NCU00655 (enoyl-[acyl-carrier-protein] reductase), Neurospora crassa

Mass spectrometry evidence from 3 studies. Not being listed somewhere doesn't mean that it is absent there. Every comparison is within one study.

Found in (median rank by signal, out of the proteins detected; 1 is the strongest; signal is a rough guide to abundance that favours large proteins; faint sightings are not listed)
  conidia | no. 590 of 3600 (1 study)
  mycelium | no. 730 of 3600 (1 study)
  cultured cells | no. 1200 of 3200 (2 studies, 820 to 1600)